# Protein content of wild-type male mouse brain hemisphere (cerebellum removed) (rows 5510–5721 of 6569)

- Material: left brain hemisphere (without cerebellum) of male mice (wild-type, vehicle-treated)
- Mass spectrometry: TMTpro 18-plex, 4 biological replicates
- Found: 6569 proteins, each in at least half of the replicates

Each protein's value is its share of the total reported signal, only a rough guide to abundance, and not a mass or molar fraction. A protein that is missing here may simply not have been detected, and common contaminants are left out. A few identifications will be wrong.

gene,name,share (ppm)
Ptk7,Inactive tyrosine-protein kinase 7,9.9
Grik5,"Glutamate receptor ionotropic, kainate 5",9.9
Frs2,Fibroblast growth factor receptor substrate 2,9.9
St8sia3,"Alpha-N-acetylneuraminate alpha-2,8-sialyltransferase ST8SIA3",9.9
Aoc3/Aoc2,Amine oxidase [copper-containing] 3,9.9
Dcx,Neuronal migration protein doublecortin,9.9
Map3k10,Mitogen-activated protein kinase kinase kinase 10,9.9
Cstf2t,Cleavage stimulation factor subunit 2 tau variant,9.9
Dusp14,Dual specificity protein phosphatase 14,9.9
Tmf1,TATA element modulatory factor,9.9
Fam193a,Protein FAM193A,9.9
Cntn6,Contactin-6,9.8
Eepd1,Endonuclease/exonuclease/phosphatase family domain-containing protein 1,9.8
Memo1,Protein MEMO1,9.8
Spred3,"Sprouty-related, EVH1 domain-containing protein 3",9.8
Chrm3,Muscarinic acetylcholine receptor M3,9.8
Smpdl3a,Cyclic GMP-AMP phosphodiesterase SMPDL3A,9.8
Tmem198,Transmembrane protein 198,9.8
Aifm2,Ferroptosis suppressor protein 1,9.8
Arln,Sarcoplasmic/endoplasmic reticulum calcium ATPase regulator ARLN,9.7
Kat7,Histone acetyltransferase KAT7,9.7
Skic2,Superkiller complex protein 2,9.7
Slc35d1,Nucleotide sugar transporter SLC35D1,9.7
Smim20,Small integral membrane protein 20,9.7
Casc3,Protein CASC3,9.7
Nxph1/Nxph2,Neurexophilin-1,9.7
Dab2,Disabled homolog 2,9.7
Tnfaip3,Tumor necrosis factor alpha-induced protein 3,9.7
Dcp2,m7GpppN-mRNA hydrolase,9.7
Selenok,Selenoprotein K,9.7
Cdc73,Parafibromin,9.7
Dnajc12,DnaJ homolog subfamily C member 12,9.7
Glrx2,"Glutaredoxin-2, mitochondrial",9.7
Afg3l1,Mitochondrial inner membrane m-AAA protease component AFG3L1,9.7
Ptprm,Receptor-type tyrosine-protein phosphatase mu,9.6
Fbxo10,F-box only protein 10,9.6
Zrsr2-ps1,U2 small nuclear ribonucleoprotein auxiliary factor 35 kDa subunit-related protein 2-like,9.6
Pld2,Phospholipase D2,9.6
Kcnq3,Potassium voltage-gated channel subfamily KQT member 3,9.6
Ctdp1,RNA polymerase II subunit A C-terminal domain phosphatase,9.6
Commd6,COMM domain-containing protein 6,9.6
Nacc1,Nucleus accumbens-associated protein 1,9.6
Gas2l1,GAS2-like protein 1,9.6
Entrep2,Protein ENTREP2,9.6
Zeb2,Zinc finger E-box-binding homeobox 2,9.6
Hapln3,Hyaluronan and proteoglycan link protein 3,9.5
Tubb6,Tubulin beta-6 chain,9.5
Kcnh1,Voltage-gated delayed rectifier potassium channel KCNH1,9.5
B630019K06Rik,RIKEN cDNA B630019K06 gene,9.5
Pcid2,PCI domain-containing protein 2,9.5
Gpr37,Prosaposin receptor GPR37,9.5
Dgat1,Diacylglycerol O-acyltransferase 1,9.5
Coq4,"Ubiquinone biosynthesis protein COQ4 homolog, mitochondrial",9.5
Spats2l,SPATS2-like protein,9.5
Tut7,Terminal uridylyltransferase 7,9.5
Entpd6,Ectonucleoside triphosphate diphosphohydrolase 6,9.5
Ccp110,Centriolar coiled-coil protein of 110 kDa,9.4
Isy1,Pre-mRNA-splicing factor ISY1 homolog,9.4
Prkci,Protein kinase C iota type,9.4
Adam15,Disintegrin and metalloproteinase domain-containing protein 15,9.4
Lrfn4,Leucine-rich repeat and fibronectin type-III domain-containing protein 4,9.4
Aqr,RNA helicase aquarius,9.4
Ulk2,Serine/threonine-protein kinase ULK2,9.4
Slc5a7,High affinity choline transporter 1,9.4
Pcdhac2,Protocadherin alpha C2,9.3
Tom1l1,TOM1-like protein 1,9.3
Bloc1s1,Biogenesis of lysosome-related organelles complex 1 subunit 1,9.3
Prmt7,Protein arginine N-methyltransferase 7,9.3
Fbxo42,F-box only protein 42,9.3
Fbxl4,F-box/LRR-repeat protein 4,9.3
Wdr24,GATOR2 complex protein WDR24,9.3
Szrd1,SUZ RNA-binding domain-containing,9.3
Trappc2,Trafficking protein particle complex subunit 2,9.3
Poglut3,Protein O-glucosyltransferase 3,9.2
Mal,Myelin and lymphocyte protein,9.2
Tmem214,Transmembrane protein 214,9.2
Nup88,Nuclear pore complex protein Nup88,9.2
Atn1,Atrophin-1,9.2
Smarcc1,SWI/SNF complex subunit SMARCC1,9.2
Ercc1,DNA excision repair protein ERCC-1,9.2
Taf10,Transcription initiation factor TFIID subunit 10,9.2
Gbp6,Guanylate-binding protein 6,9.1
Myo1e,Unconventional myosin-Ie,9.1
Atg13,Autophagy-related protein 13,9.1
Map3k7,Mitogen-activated protein kinase kinase kinase 7,9.1
Dnah9,"Dynein, axonemal, heavy chain 9",9.1
Trmt6,tRNA (adenine(58)-N(1))-methyltransferase non-catalytic subunit TRM6,9.1
Abhd17a,Alpha/beta hydrolase domain-containing protein 17A,9.1
Tmem169,Transmembrane protein 169,9.1
Rars2,"Probable arginine--tRNA ligase, mitochondrial",9
Atp11c,Phospholipid-transporting ATPase 11C,9
Ebag9,Receptor-binding cancer antigen expressed on SiSo cells,9
Coil,Coilin,9
Eny2,Transcription and mRNA export factor ENY2,9
Usp22/Usp27x,Ubiquitin carboxyl-terminal hydrolase 22,9
Nalf1,NALCN channel auxiliary factor 1,9
Cep128,Centrosomal protein of 128 kDa,9
Nmd3,60S ribosomal export protein NMD3,9
Dync2i2,Cytoplasmic dynein 2 intermediate chain 2,9
Kifc2,Kinesin-like protein KIFC2,8.9
Dkk3,Dickkopf-related protein 3,8.9
Atp6v0a2,V-type proton ATPase 116 kDa subunit a 2,8.9
Cxadr,Coxsackievirus and adenovirus receptor homolog,8.9
Maco1,Macoilin,8.9
Asphd1,Aspartate beta-hydroxylase domain-containing protein 1,8.9
Ntaq1,Protein N-terminal glutamine amidohydrolase,8.9
Cdk12,Cyclin-dependent kinase 12,8.8
Dao,D-amino-acid oxidase,8.8
Ahdc1,Transcription factor Gibbin,8.8
Cmc4,Cx9C motif-containing protein 4,8.8
Sidt1,SID1 transmembrane family member 1,8.8
Chrm2,Muscarinic acetylcholine receptor M2,8.8
Rbm27,RNA-binding protein 27,8.8
Trmt1,tRNA (guanine(26)-N(2))-dimethyltransferase,8.8
Toe1,Target of EGR1 protein 1,8.8
Camta1,Calmodulin-binding transcription activator 1,8.8
Armcx4,"Armadillo repeat containing, X-linked 4",8.8
Jpt2,Jupiter microtubule associated homolog 2,8.8
Runx1t1,Protein CBFA2T1,8.8
Prickle1,Prickle-like protein 1,8.7
Arhgap17,Rho GTPase-activating protein 17,8.7
Terf2,Telomeric repeat-binding factor 2,8.7
Fut8,"Alpha-(1,6)-fucosyltransferase",8.7
Ptpn3,Tyrosine-protein phosphatase non-receptor type 3,8.7
Rnf40,E3 ubiquitin-protein ligase BRE1B,8.7
Gm12258,Predicted gene 12258,8.7
Cog3,Conserved oligomeric Golgi complex subunit 3,8.7
Mrpl35,Large ribosomal subunit protein bL35m,8.6
Fads1,Acyl-CoA (8-3)-desaturase,8.6
Retreg3,Reticulophagy regulator 3,8.6
Snx10,Sorting nexin-10,8.6
Xpo6,Exportin-6,8.6
Bcar3,Breast cancer anti-estrogen resistance protein 3 homolog,8.6
Gpkow,G-patch domain and KOW motifs-containing protein,8.6
Pcdhgb6,Protocadherin gamma B6,8.6
Otulin,Ubiquitin thioesterase otulin,8.6
Zbtb20/Zbtb45,Zinc finger and BTB domain-containing protein 20,8.6
Gpalpp1,GPALPP motifs-containing protein 1,8.6
Tp53rkb,EKC/KEOPS complex subunit Tp53rkb,8.6
Peg3,Paternally-expressed gene 3 protein,8.5
Ednrb,Endothelin receptor type B,8.5
Hcls1,Hematopoietic lineage cell-specific protein,8.5
Dzip3,E3 ubiquitin-protein ligase DZIP3,8.5
Frmd6,FERM domain-containing protein 6,8.5
Stox2,Storkhead-box protein 2,8.5
Fam163b,Protein FAM163B,8.5
Dnhd1,Dynein heavy chain domain-containing protein 1,8.4
Pml,Protein PML,8.4
Unc5c,Netrin receptor UNC5C,8.3
Supt4h1b/Supt4h1a,Transcription elongation factor SPT4-B,8.3
F13a1,Coagulation factor XIII A chain,8.3
Trabd,TraB domain-containing protein,8.3
Cxxc1,CXXC-type zinc finger protein 1,8.3
Pak4,Serine/threonine-protein kinase PAK 4,8.3
Upp1,Uridine phosphorylase 1,8.3
Rictor,Rapamycin-insensitive companion of mTOR,8.3
Chd6,Chromodomain-helicase-DNA-binding protein 6,8.3
Ptpdc1,Protein tyrosine phosphatase domain-containing protein 1,8.3
Tnfaip8l3,Tumor necrosis factor alpha-induced protein 8-like protein 3,8.2
R3hcc1,R3H and coiled-coil domain-containing protein 1,8.2
Celf3,CUGBP Elav-like family member 3,8.2
Tmprss13,Transmembrane protease serine 13,8.2
Pycard,Apoptosis-associated speck-like protein containing a CARD,8.2
Cul9,Cullin-9,8.2
Lmcd1,LIM and cysteine-rich domains protein 1,8.2
Pcp4,Calmodulin regulator protein PCP4,8.2
Pde8b,"High affinity cAMP-specific and IBMX-insensitive 3',5'-cyclic phosphodiesterase 8B",8.2
Btbd10,BTB/POZ domain-containing protein 10,8.2
Exosc2,Exosome complex component RRP4,8.1
Prc1,Protein regulator of cytokinesis 1,8.1
Gfm2,"Ribosome-releasing factor 2, mitochondrial",8.1
Nf2,Merlin,8.1
Mid2,Probable E3 ubiquitin-protein ligase MID2,8.1
Sp3,Transcription factor Sp3,8.1
Kcnh7,Voltage-gated inwardly rectifying potassium channel KCNH7,8.1
Mtrfr,Mitochondrial translation release factor in rescue,8.1
Rapgef6,Rap guanine nucleotide exchange factor (GEF) 6,8.1
Ccdc7a,Coiled-coil domain-containing protein 7A,8.1
Frzb,Secreted frizzled-related protein 3,8.1
Znf800,Zinc finger protein 800,8.1
Dtnbp1,Dysbindin,8
Cdh18,Cadherin 18,8
Dohh,Deoxyhypusine hydroxylase,8
Mgarp,Protein MGARP,8
Mepce,7SK snRNA methylphosphate capping enzyme,8
Actn3,Alpha-actinin-3,8
Cyb5d2,Neuferricin,8
Cep250,Centrosome-associated protein CEP250,8
Rpl22l1,Ribosomal protein eL22-like 1,7.9
Sytl2,Synaptotagmin-like protein 2,7.9
Igkc,Immunoglobulin kappa constant,7.9
Usp45,Ubiquitin carboxyl-terminal hydrolase 45,7.9
Gla,Alpha-galactosidase A,7.9
Virma,Protein virilizer homolog,7.9
Nudt19,Acyl-coenzyme A diphosphatase NUDT19,7.9
Map2k5,Dual specificity mitogen-activated protein kinase kinase 5,7.9
Satb2,DNA-binding protein SATB2,7.9
Zmynd11,Zinc finger MYND domain-containing protein 11,7.9
C1qtnf4,Complement C1q tumor necrosis factor-related protein 4,7.9
Trmt61a,tRNA (adenine(58)-N(1))-methyltransferase catalytic subunit TRMT61A,7.9
Mmaa,"Methylmalonic aciduria type A homolog, mitochondrial",7.9
Gpatch8,G patch domain-containing protein 8,7.8
Coch,Cochlin,7.8
Ttc38,Tetratricopeptide repeat protein 38,7.8
Wdsub1,"WD repeat, SAM and U-box domain-containing protein 1",7.8
Mad1l1,Mitotic spindle assembly checkpoint protein MAD1,7.8
Gng12,Guanine nucleotide-binding protein G(I)/G(S)/G(O) subunit gamma-12,7.8
Serinc3,Serine incorporator 3,7.8
Lpin2,Phosphatidate phosphatase LPIN2,7.8
Klf13,Krueppel-like factor 13,7.8
Nup188,Nucleoporin NUP188,7.8
Ddx24,ATP-dependent RNA helicase DDX24,7.8